CNGC1 – Cyclic nucleotide-gated ion channel 1 in Arabidopsis thaliana

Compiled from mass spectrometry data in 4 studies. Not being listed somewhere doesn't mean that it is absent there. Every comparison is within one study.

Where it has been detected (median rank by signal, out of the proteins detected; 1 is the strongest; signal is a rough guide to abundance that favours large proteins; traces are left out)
- whole plant: rank 3800 of 8400 (2 studies, 3500 to 4200)

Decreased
- nitrogen starvation vs control with nitrogen, in atg5 knockout [Arabidopsis thaliana plants]: 2.8x (n=4)

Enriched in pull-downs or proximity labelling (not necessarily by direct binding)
- TurboID-YFP-LTI6b pull-down vs no-bait background control, in Col-0 [streptavidin pull-downs from 5-day-old Arabidopsis thaliana whole seedlings]: quantified only in Col-0 LTI6b bait (n=3)
- TurboID-YFP-LTI6b pull-down vs untagged Col-0 background [streptavidin pull-downs from biotin-treated Col-0 seedlings expressing TurboID-YFP-LTI6b vs streptavidin pull-downs from biotin-treated Col-0 seedlings without TurboID construct]: quantified only in LTI6b in Col-0 (n=3)
- TurboID-YFP-LTI6b pull-down vs untagged rhm1-1 background [streptavidin pull-downs from biotin-treated rhm1-1 mutant seedlings expressing TurboID-YFP-LTI6b vs streptavidin pull-downs from biotin-treated rhm1-1 mutant seedlings without TurboID construct]: quantified only in LTI6b in rhm1-1 (n=3)
- TurboID-ROP6 pull-down vs TurboID-YFP alone, both mock-treated [streptavidin pull-downs from 7-day-old Arabidopsis thaliana seedlings expressing TurboID-Venus-ROP6 vs streptavidin pull-downs from 7-day-old Arabidopsis thaliana seedlings expressing TurboID-YFP]: quantified only in ROP6 mock (n=3)
- TurboID-ROP6 pull-down vs TurboID-YFP alone, both IAA-treated [streptavidin pull-downs from 7-day-old Arabidopsis thaliana seedlings expressing TurboID-Venus-ROP6 vs streptavidin pull-downs from 7-day-old Arabidopsis thaliana seedlings expressing TurboID-YFP]: 4.5x (n=3)